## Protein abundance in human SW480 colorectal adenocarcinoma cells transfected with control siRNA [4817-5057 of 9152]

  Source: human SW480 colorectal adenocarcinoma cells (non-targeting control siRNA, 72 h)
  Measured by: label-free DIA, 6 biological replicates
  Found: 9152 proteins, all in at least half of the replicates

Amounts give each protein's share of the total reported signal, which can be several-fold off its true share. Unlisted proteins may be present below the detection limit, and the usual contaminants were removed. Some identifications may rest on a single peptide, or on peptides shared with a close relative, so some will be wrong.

  DERL2 – Derlin-2 [Q9GZP9] [25 ppm]
  IMPA2 – Inositol monophosphatase 2 [O14732] [25 ppm]
  RFX1 – MHC class II regulatory factor RFX1 [P22670] [25 ppm]
  BLOC1S3 – Biogenesis of lysosome-related organelles complex 1 subunit 3 [Q6QNY0] [25 ppm]
  WDR13 – WD repeat-containing protein 13 [Q9H1Z4] [25 ppm]
  COMT – Catechol O-methyltransferase [P21964] [25 ppm]
  PRKACA – cAMP-dependent protein kinase catalytic subunit alpha [P17612] [25 ppm]
  ZNF593 – Zinc finger protein 593 [O00488] [25 ppm]
  RMI2 – RecQ-mediated genome instability protein 2 [Q96E14] [25 ppm]
  RAD51 – DNA repair protein RAD51 homolog 1 [Q06609] [25 ppm]
  AKT1S1 – Proline-rich AKT1 substrate 1 [Q96B36] [25 ppm]
  OSGEP – tRNA N6-adenosine threonylcarbamoyltransferase [Q9NPF4] [25 ppm]
  RSBN1 – Lysine-specific demethylase 9 [Q5VWQ0] [25 ppm]
  SMAD2 – Mothers against decapentaplegic homolog 2 [Q15796] [25 ppm]
  TRIM24 – Transcription intermediary factor 1-alpha [O15164] [25 ppm]
  AP4M1 – AP-4 complex subunit mu-1 [O00189] [25 ppm]
  GOLM2 – Protein GOLM2 [Q6P4E1] [25 ppm]
  TCEA3 – Transcription elongation factor A protein 3 [O75764] [25 ppm]
  STRA6 – Receptor for retinol uptake STRA6 [Q9BX79] [25 ppm]
  RAPGEF1 – Rap guanine nucleotide exchange factor 1 [Q13905] [25 ppm]
  POLR2D – DNA-directed RNA polymerase II subunit RPB4 [O15514] [25 ppm]
  CMC2 – COX assembly mitochondrial protein 2 homolog [Q9NRP2] [25 ppm]
  TARBP1 – tRNA (guanosine(18)-2'-O)-methyltransferase TARBP1 [Q13395] [25 ppm]
  CIR1 – Corepressor interacting with RBPJ 1 [Q86X95] [25 ppm]
  SYNJ1 – Synaptojanin-1 [O43426] [25 ppm]
  GRAMD4 – GRAM domain-containing protein 4 [Q6IC98] [25 ppm]
  CEP85 – Centrosomal protein of 85 kDa [Q6P2H3] [25 ppm]
  YTHDC2 – 3'-5' RNA helicase YTHDC2 [Q9H6S0] [25 ppm]
  CADM1 – Cell adhesion molecule 1 [Q9BY67] [25 ppm]
  NIPBL – Nipped-B-like protein [Q6KC79] [25 ppm]
  RBMX2 – RNA-binding motif protein, X-linked 2 [Q9Y388] [25 ppm]
  MED27 – Mediator of RNA polymerase II transcription subunit 27 [Q6P2C8] [25 ppm]
  TSEN15 – tRNA-splicing endonuclease subunit Sen15 [Q8WW01] [25 ppm]
  MED25 – Mediator of RNA polymerase II transcription subunit 25 [Q71SY5] [25 ppm]
  PKMYT1 – Membrane-associated tyrosine- and threonine-specific cdc2-inhibitory kinase [Q99640] [25 ppm]
  ZC3H4 – Zinc finger CCCH domain-containing protein 4 [Q9UPT8] [25 ppm]
  ACP6 – Lysophosphatidic acid phosphatase type 6 [Q9NPH0] [25 ppm]
  ANKMY2 – Ankyrin repeat and MYND domain-containing protein 2 [Q8IV38] [25 ppm]
  UBR2 – E3 ubiquitin-protein ligase UBR2 [Q8IWV8] [25 ppm]
  NUDT8 – Mitochondrial coenzyme A diphosphatase NUDT8 [Q8WV74] [25 ppm]
  RECQL5 – ATP-dependent DNA helicase Q5 [O94762] [25 ppm]
  MTMR14 – Phosphatidylinositol-3,5-bisphosphate 3-phosphatase MTMR14 [Q8NCE2] [25 ppm]
  SLIT1 – Slit homolog 1 protein [O75093] [25 ppm]
  RAB42 – Ras-related protein Rab-42 [Q8N4Z0] [25 ppm]
  HDAC7 – Histone deacetylase 7 [Q8WUI4] [25 ppm]
  GNPAT – Dihydroxyacetone phosphate acyltransferase [O15228] [25 ppm]
  ADAP1 – Arf-GAP with dual PH domain-containing protein 1 [O75689] [25 ppm]
  AUH – Methylglutaconyl-CoA hydratase, mitochondrial [Q13825] [25 ppm]
  PPP1R9B – Neurabin-2 [Q96SB3] [25 ppm]
  DDX31 – ATP-dependent DNA helicase DDX31 [Q9H8H2] [25 ppm]
  TRABD – TraB domain-containing protein [Q9H4I3] [25 ppm]
  CDKN1C – Cyclin-dependent kinase inhibitor 1C [P49918] [25 ppm]
  VPS33B – Vacuolar protein sorting-associated protein 33B [Q9H267] [25 ppm]
  CNOT4 – CCR4-NOT transcription complex subunit 4 [O95628] [25 ppm]
  ECE1 – Endothelin-converting enzyme 1 [P42892] [25 ppm]
  WDR19 – WD repeat-containing protein 19 [Q8NEZ3] [25 ppm]
  RPAIN – RPA-interacting protein [Q86UA6] [25 ppm]
  CDC20 – Cell division cycle protein 20 homolog [Q12834] [25 ppm]
  YTHDF1 – YTH domain-containing family protein 1 [Q9BYJ9] [25 ppm]
  DSCC1 – Sister chromatid cohesion protein DCC1 [Q9BVC3] [25 ppm]
  HSBP1 – Heat shock factor-binding protein 1 [O75506] [25 ppm]
  VPS13C – Intermembrane lipid transfer protein VPS13C [Q709C8] [25 ppm]
  SFXN3 – Sideroflexin-3 [Q9BWM7] [25 ppm]
  MED8 – Mediator of RNA polymerase II transcription subunit 8 [Q96G25] [25 ppm]
  BRD1 – Bromodomain-containing protein 1 [O95696] [25 ppm]
  PRKAB1 – 5'-AMP-activated protein kinase subunit beta-1 [Q9Y478] [25 ppm]
  KLHL24 – Kelch-like protein 24 [Q6TFL4] [25 ppm]
  TYMP – Thymidine phosphorylase [P19971] [25 ppm]
  POLR1F – DNA-directed RNA polymerase I subunit RPA43 [Q3B726] [25 ppm]
  ACYP2 – Acylphosphatase-2 [P14621] [25 ppm]
  PYCR3 – Pyrroline-5-carboxylate reductase 3 [Q53H96] [25 ppm]
  KIF1C – Kinesin-like protein KIF1C [O43896] [25 ppm]
  MRPL54 – Large ribosomal subunit protein mL54 [Q6P161] [25 ppm]
  NEU3 – Sialidase-3 [Q9UQ49] [25 ppm]
  CLCN3 – H(+)/Cl(-) exchange transporter 3 [P51790] [25 ppm]
  FOXK2 – Forkhead box protein K2 [Q01167] [25 ppm]
  COG7 – Conserved oligomeric Golgi complex subunit 7 [P83436] [25 ppm]
  MBIP – MAP3K12-binding inhibitory protein 1 [Q9NS73] [25 ppm]
  SAMD1 – Sterile alpha motif domain-containing protein 1 [Q6SPF0] [25 ppm]
  RALGAPB – Ral GTPase-activating protein subunit beta [Q86X10] [25 ppm]
  GPAM – Glycerol-3-phosphate acyltransferase 1, mitochondrial [Q9HCL2] [25 ppm]
  FHIP2A – FHF complex subunit HOOK interacting protein 2A [Q5W0V3] [25 ppm]
  HERC4 – Probable E3 ubiquitin-protein ligase HERC4 [Q5GLZ8] [25 ppm]
  KIF13B – Kinesin-like protein KIF13B [Q9NQT8] [25 ppm]
  MICAL3 – [F-actin]-monooxygenase MICAL3 [Q7RTP6] [25 ppm]
  LYRM7 – Complex III assembly factor LYRM7 [Q5U5X0] [25 ppm]
  PNISR – Arginine/serine-rich protein PNISR [Q8TF01] [25 ppm]
  AKTIP – AKT-interacting protein [Q9H8T0] [25 ppm]
  SLCO4A1 – Solute carrier organic anion transporter family member 4A1 [Q96BD0] [25 ppm]
  TRIAP1 – TP53-regulated inhibitor of apoptosis 1 [O43715] [25 ppm]
  ASPM – Abnormal spindle-like microcephaly-associated protein [Q8IZT6] [25 ppm]
  MUL1 – Mitochondrial ubiquitin ligase activator of NFKB 1 [Q969V5] [25 ppm]
  PHLDA1 – Pleckstrin homology-like domain family A member 1 [Q8WV24] [25 ppm]
  CHTF8 – Chromosome transmission fidelity protein 8 homolog [P0CG13] [25 ppm]
  ACADS – Short-chain specific acyl-CoA dehydrogenase, mitochondrial [P16219] [25 ppm]
  GOLGA7 – Golgin subfamily A member 7 [Q7Z5G4] [25 ppm]
  GSTT1 – Glutathione S-transferase theta-1 [P30711] [24 ppm]
  POLR2I – DNA-directed RNA polymerase II subunit RPB9 [P36954] [24 ppm]
  SLC33A1 – Acetyl-coenzyme A transporter 1 [O00400] [24 ppm]
  SWAP70 – Switch-associated protein 70 [Q9UH65] [24 ppm]
  GBA2 – Non-lysosomal glucosylceramidase [Q9HCG7] [24 ppm]
  VPS72 – Vacuolar protein sorting-associated protein 72 homolog [Q15906] [24 ppm]
  BCAS3 – BCAS3 microtubule associated cell migration factor [Q9H6U6] [24 ppm]
  GPS2 – G protein pathway suppressor 2 [Q13227] [24 ppm]
  BLOC1S1 – Biogenesis of lysosome-related organelles complex 1 subunit 1 [P78537] [24 ppm]
  ALKBH4 – Alpha-ketoglutarate-dependent dioxygenase alkB homolog 4 [Q9NXW9] [24 ppm]
  PLPP1 – Phospholipid phosphatase 1 [O14494] [24 ppm]
  SLU7 – Pre-mRNA-splicing factor SLU7 [O95391] [24 ppm]
  JAGN1 – Protein jagunal homolog 1 [Q8N5M9] [24 ppm]
  DOP1B – Protein DOP1B [Q9Y3R5] [24 ppm]
  TGFBRAP1 – Transforming growth factor-beta receptor-associated protein 1 [Q8WUH2] [24 ppm]
  SLC25A29 – Mitochondrial basic amino acids transporter [Q8N8R3] [24 ppm]
  SELENOT – Thioredoxin reductase-like selenoprotein T [P62341] [24 ppm]
  SAC3D1 – SAC3 domain-containing protein 1 [A6NKF1] [24 ppm]
  ANKRD10 – Ankyrin repeat domain-containing protein 10 [Q9NXR5] [24 ppm]
  RPS6KB2 – Ribosomal protein S6 kinase beta-2 [Q9UBS0] [24 ppm]
  ZNHIT2 – Zinc finger HIT domain-containing protein 2 [Q9UHR6] [24 ppm]
  SHCBP1 – SHC SH2 domain-binding protein 1 [Q8NEM2] [24 ppm]
  SEC14L4 – SEC14-like protein 4 [Q9UDX3] [24 ppm]
  CMTM6 – CKLF-like MARVEL transmembrane domain-containing protein 6 [Q9NX76] [24 ppm]
  PDK3 – [Pyruvate dehydrogenase (acetyl-transferring)] kinase isozyme 3, mitochondrial [Q15120] [24 ppm]
  ADO – 2-aminoethanethiol dioxygenase [Q96SZ5] [24 ppm]
  TECPR2 – Tectonin beta-propeller repeat-containing protein 2 [O15040] [24 ppm]
  LYRM1 – LYR motif-containing protein 1 [O43325] [24 ppm]
  TMEM41B – Transmembrane protein 41B [Q5BJD5] [24 ppm]
  TMBIM6 – Bax inhibitor 1 [P55061] [24 ppm]
  INAFM2 – Putative transmembrane protein INAFM2 [P0DMQ5] [24 ppm]
  XRCC3 – DNA repair protein XRCC3 [O43542] [24 ppm]
  PRORP – Mitochondrial ribonuclease P catalytic subunit [O15091] [24 ppm]
  EXD2 – Exonuclease 3'-5' domain-containing protein 2 [Q9NVH0] [24 ppm]
  NDUFA3 – NADH dehydrogenase [ubiquinone] 1 alpha subcomplex subunit 3 [O95167] [24 ppm]
  MIA – Melanoma-derived growth regulatory protein [Q16674] [24 ppm]
  SMYD2 – N-lysine methyltransferase SMYD2 [Q9NRG4] [24 ppm]
  ITSN1 – Intersectin-1 [Q15811] [24 ppm]
  SMC5 – Structural maintenance of chromosomes protein 5 [Q8IY18] [24 ppm]
  ZMYM3 – Zinc finger MYM-type protein 3 [Q14202] [24 ppm]
  TTPAL – Alpha-tocopherol transfer protein-like [Q9BTX7] [24 ppm]
  GOLGA5 – Golgin subfamily A member 5 [Q8TBA6] [24 ppm]
  ZNF217 – Zinc finger protein 217 [O75362] [24 ppm]
  ARL2BP – ADP-ribosylation factor-like protein 2-binding protein [Q9Y2Y0] [24 ppm]
  HEATR5A – HEAT repeat-containing protein 5A [Q86XA9] [24 ppm]
  MED4 – Mediator of RNA polymerase II transcription subunit 4 [Q9NPJ6] [24 ppm]
  RBM7 – RNA-binding protein 7 [Q9Y580] [24 ppm]
  STEEP1 – STING ER exit protein [Q9H5V9] [24 ppm]
  SMG5 – Nonsense-mediated mRNA decay factor SMG5 [Q9UPR3] [24 ppm]
  CLDN4 – Claudin-4 [O14493] [24 ppm]
  HSD17B7 – 3-keto-steroid reductase/17-beta-hydroxysteroid dehydrogenase 7 [P56937] [24 ppm]
  UHRF2 – E3 ubiquitin-protein ligase UHRF2 [Q96PU4] [24 ppm]
  NBEAL1 – Neurobeachin-like protein 1 [Q6ZS30] [24 ppm]
  SFXN4 – Sideroflexin-4 [Q6P4A7] [24 ppm]
  CMC4 – Cx9C motif-containing protein 4 [P56277] [24 ppm]
  GSKIP – GSK3B-interacting protein [Q9P0R6] [24 ppm]
  YIF1A – Protein YIF1A [O95070] [24 ppm]
  AK6 – Adenylate kinase isoenzyme 6 [Q9Y3D8] [24 ppm]
  DGLUCY – D-glutamate cyclase, mitochondrial [Q7Z3D6] [24 ppm]
  BLTP3B – Bridge-like lipid transfer protein family member 3B [A0JNW5] [24 ppm]
  ZNG1B – Zinc-regulated GTPase metalloprotein activator 1B [Q8IUF1] [24 ppm]
  FBP2 – Fructose-1,6-bisphosphatase isozyme 2 [O00757] [24 ppm]
  ZFYVE19 – Abscission/NoCut checkpoint regulator [Q96K21] [24 ppm]
  TMEM177 – Transmembrane protein 177 [Q53S58] [24 ppm]
  ARHGAP4 – Rho GTPase-activating protein 4 [P98171] [24 ppm]
  SLC4A2 – Anion exchange protein 2 [P04920] [24 ppm]
  TDRKH – Tudor and KH domain-containing protein [Q9Y2W6] [24 ppm]
  SERF2 – Small EDRK-rich factor 2 [P84101] [24 ppm]
  LAMB2 – Laminin subunit beta-2 [P55268] [24 ppm]
  IBA57 – Iron-sulfur cluster assembly factor IBA57, mitochondrial [Q5T440] [24 ppm]
  NABP2 – SOSS complex subunit B1 [Q9BQ15] [24 ppm]
  SMARCAD1 – SWI/SNF-related matrix-associated actin-dependent regulator of chromatin subfamily A containing DEAD/H box 1 [Q9H4L7] [24 ppm]
  PET100 – Protein PET100 homolog, mitochondrial [P0DJ07] [24 ppm]
  LRRC8E – Volume-regulated anion channel subunit LRRC8E [Q6NSJ5] [24 ppm]
  MARS2 – Methionine--tRNA ligase, mitochondrial [Q96GW9] [24 ppm]
  MAEA – E3 ubiquitin-protein transferase MAEA [Q7L5Y9] [24 ppm]
  NOL8 – Nucleolar protein 8 [Q76FK4] [24 ppm]
  ORC6 – Origin recognition complex subunit 6 [Q9Y5N6] [24 ppm]
  NCOA6 – Nuclear receptor coactivator 6 [Q14686] [24 ppm]
  SH3PXD2B – SH3 and PX domain-containing protein 2B [A1X283] [24 ppm]
  ATP11C – Phospholipid-transporting ATPase IG [Q8NB49] [24 ppm]
  PIK3R1 – Phosphatidylinositol 3-kinase regulatory subunit alpha [P27986] [24 ppm]
  PHACTR4 – Phosphatase and actin regulator 4 [Q8IZ21] [24 ppm]
  CYB5R1 – NADH-cytochrome b5 reductase 1 [Q9UHQ9] [24 ppm]
  SNUPN – Snurportin-1 [O95149] [24 ppm]
  RWDD1 – RWD domain-containing protein 1 [Q9H446] [24 ppm]
  MGA – MAX gene-associated protein [Q8IWI9] [24 ppm]
  SF3B4 – Splicing factor 3B subunit 4 [Q15427] [24 ppm]
  RABEP2 – Rab GTPase-binding effector protein 2 [Q9H5N1] [24 ppm]
  AGAP3 – Arf-GAP with GTPase, ANK repeat and PH domain-containing protein 3 [Q96P47] [24 ppm]
  AKR7A3 – Aldo-keto reductase family 7 member A3 [O95154] [24 ppm]
  MAP3K7 – Mitogen-activated protein kinase kinase kinase 7 [O43318] [24 ppm]
  MSI1 – RNA-binding protein Musashi homolog 1 [O43347] [23 ppm]
  ITPKB – Inositol-trisphosphate 3-kinase B [P27987] [23 ppm]
  MARCHF5 – E3 ubiquitin-protein ligase MARCHF5 [Q9NX47] [23 ppm]
  ATP13A1 – Endoplasmic reticulum transmembrane helix translocase [Q9HD20] [23 ppm]
  DNMBP – Dynamin-binding protein [Q6XZF7] [23 ppm]
  KDELR1 – ER lumen protein-retaining receptor 1 [P24390] [23 ppm]
  RBIS – Ribosomal biogenesis factor [Q8N0T1] [23 ppm]
  TBC1D23 – TBC1 domain family member 23 [Q9NUY8] [23 ppm]
  ADAM15 – Disintegrin and metalloproteinase domain-containing protein 15 [Q13444] [23 ppm]
  PRKCZ – Protein kinase C zeta type [Q05513] [23 ppm]
  FHOD1 – FH1/FH2 domain-containing protein 1 [Q9Y613] [23 ppm]
  UBE2E1 – Ubiquitin-conjugating enzyme E2 E1 [P51965] [23 ppm]
  EPS8L1 – Epidermal growth factor receptor kinase substrate 8-like protein 1 [Q8TE68] [23 ppm]
  ZZEF1 – Zinc finger ZZ-type and EF-hand domain-containing protein 1 [O43149] [23 ppm]
  APOL2 – Apolipoprotein L2 [Q9BQE5] [23 ppm]
  DOCK4 – Dedicator of cytokinesis protein 4 [Q8N1I0] [23 ppm]
  KHDC4 – KH homology domain-containing protein 4 [Q7Z7F0] [23 ppm]
  TMEM41A – Transmembrane protein 41A [Q96HV5] [23 ppm]
  RABEP1 – Rab GTPase-binding effector protein 1 [Q15276] [23 ppm]
  PIMREG – Protein PIMREG [Q9BSJ6] [23 ppm]
  GON7 – EKC/KEOPS complex subunit GON7 [Q9BXV9] [23 ppm]
  PIBF1 – Progesterone-induced-blocking factor 1 [Q8WXW3] [23 ppm]
  CHAC2 – Glutathione-specific gamma-glutamylcyclotransferase 2 [Q8WUX2] [23 ppm]
  MAGI1 – Membrane-associated guanylate kinase, WW and PDZ domain-containing protein 1 [Q96QZ7] [23 ppm]
  TOP3A – DNA topoisomerase 3-alpha [Q13472] [23 ppm]
  CRYBG2 – Beta/gamma crystallin domain-containing protein 2 [Q8N1P7] [23 ppm]
  HMG20A – High mobility group protein 20A [Q9NP66] [23 ppm]
  TAF4 – Transcription initiation factor TFIID subunit 4 [O00268] [23 ppm]
  TMEM38B – Trimeric intracellular cation channel type B [Q9NVV0] [23 ppm]
  VPS37A – Vacuolar protein sorting-associated protein 37A [Q8NEZ2] [23 ppm]
  MRPL51 – Large ribosomal subunit protein mL51 [Q4U2R6] [23 ppm]
  TMEM115 – Transmembrane protein 115 [Q12893] [23 ppm]
  RANBP9 – Ran-binding protein 9 [Q96S59] [23 ppm]
  DNAL1 – Dynein axonemal light chain 1 [Q4LDG9] [23 ppm]
  ANKRD36C – Ankyrin repeat domain-containing protein 36C [Q5JPF3] [23 ppm]
  BCL9L – B-cell CLL/lymphoma 9-like protein [Q86UU0] [23 ppm]
  PTPN14 – Tyrosine-protein phosphatase non-receptor type 14 [Q15678] [23 ppm]
  C2CD2 – C2 domain-containing protein 2 [Q9Y426] [23 ppm]
  FAM118B – Protein FAM118B [Q9BPY3] [23 ppm]
  RXRA – Retinoic acid receptor RXR-alpha [P19793] [23 ppm]
  DHRS1 – Dehydrogenase/reductase SDR family member 1 [Q96LJ7] [23 ppm]
  CIZ1 – Cip1-interacting zinc finger protein [Q9ULV3] [23 ppm]
  ANKRD40 – Ankyrin repeat domain-containing protein 40 [Q6AI12] [23 ppm]
  CPAP – Centrosomal P4.1-associated protein [Q9HC77] [23 ppm]
  FIGNL1 – Fidgetin-like protein 1 [Q6PIW4] [23 ppm]
  CHD9 – Chromodomain-helicase-DNA-binding protein 9 [Q3L8U1] [23 ppm]
  MRFAP1 – MORF4 family-associated protein 1 [Q9Y605] [23 ppm]
  LONP2 – Lon protease homolog 2, peroxisomal [Q86WA8] [23 ppm]
  RIMOC1 – RAB7A-interacting MON1-CCZ1 complex subunit 1 [A6NDU8] [23 ppm]
  KCT2 – Keratinocyte-associated transmembrane protein 2 [Q8NC54] [23 ppm]
  MCFD2 – Multiple coagulation factor deficiency protein 2 [Q8NI22] [23 ppm]
  DCTN6 – Dynactin subunit 6 [O00399] [23 ppm]
  EPN2 – Epsin-2 [O95208] [23 ppm]